sur-5 (Acetoacetyl-CoA synthetase), Caenorhabditis elegans

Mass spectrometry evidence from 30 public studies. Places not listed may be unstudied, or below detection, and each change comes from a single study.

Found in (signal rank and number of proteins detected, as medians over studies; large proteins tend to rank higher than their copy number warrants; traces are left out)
- whole animal — rank 470 of 4700 (4 studies, 410 to 870)
- gonad — rank 390 of 2500 (1 study)
- intestine — rank 450 of 2100 (1 study)
- gravid adult — rank 580 of 3400 (1 study)
- larva — rank 680 of 3300 (1 study)
- whole body — rank 850 of 5100 (9 studies, middle half 610 to 1000)
- young adult — rank 880 of 4900 (3 studies, 650 to 1200)
- L4 larva — rank 810 of 3800 (2 studies, 640 to 990)
- whole organism — rank 870 of 4100 (6 studies, 440 to 1900)
- adult worm — rank 940 of 2100 (1 study)
- dauer larva — rank 1400 of 3100 (1 study)

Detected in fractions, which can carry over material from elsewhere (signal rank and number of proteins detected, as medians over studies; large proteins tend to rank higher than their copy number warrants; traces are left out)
- whole animal, insoluble fraction — rank 230 of 3900 (1 study)
- whole animal, polysomes — rank 670 of 2900 (1 study)

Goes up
- whole daf-2(e1370) mutant Caenorhabditis elegans larvae; L3 larvae (exiting dauer) vs dauer larvae: 5.2-fold (n=3)
- insoluble fraction of lysate from non-synchronized hsp-17 deletion Caenorhabditis elegans heated at 37 °C; added Sip1 vs no added chaperone: 6-fold (n=4)
- young adult Caenorhabditis elegans worms; vhl-1(ok161) mutant vs wild type: 1.7-fold (n=3)

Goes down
- single whole adult Caenorhabditis elegans worms; adult day 10 vs adult day 1: 17-fold (n=10)
- single whole adult Caenorhabditis elegans worms; adult day 5 vs adult day 1: 3.7-fold (n=11)
- single whole adult Caenorhabditis elegans worms; adult day 10 vs adult day 5: 4.7-fold (n=10)
- insoluble protein aggregates from Caenorhabditis elegans; day 6 vs day 0, wild type: 5.5-fold (n=3)
- whole adult C. elegans worms; day 5 vs day 1 of adulthood, wild type: 3.3-fold (n=4)
- whole adult C. elegans worms; day 15 vs day 1 of adulthood, wild type: 4.5-fold (n=4)
- whole adult Caenorhabditis elegans worms fed E. coli HT115; adult day 12 vs adult day 2, both control RNAi: 7.6-fold (n=5)
- whole adult Caenorhabditis elegans npr-8 mutant worms; Pseudomonas aeruginosa PA14 infection vs E. coli OP50 in npr-8 mutant worms: 2.8-fold (n=5)
- whole wild-type Caenorhabditis elegans worms grown on E. coli; metformin (100 mM) vs untreated, in wild-type worms: 1.9-fold (n=3)

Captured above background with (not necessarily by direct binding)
- antiserum co-immunoprecipitations from lysate of mixed-stage Caenorhabditis elegans worms; Sip1 pull-down vs pre-immune serum control, at 37 °C: 3.5-fold (n=3)
- antiserum co-immunoprecipitations from lysate of mixed-stage Caenorhabditis elegans worms; Hsp16.2 pull-down vs pre-immune serum control, at 37 °C: 2.8-fold (n=3)
- anti-FLAG immunoprecipitates from extracts of young adult Caenorhabditis elegans; TEBP-1::3xFLAG IP vs untagged N2 IP: 2.4-fold (n=4, technical repeats)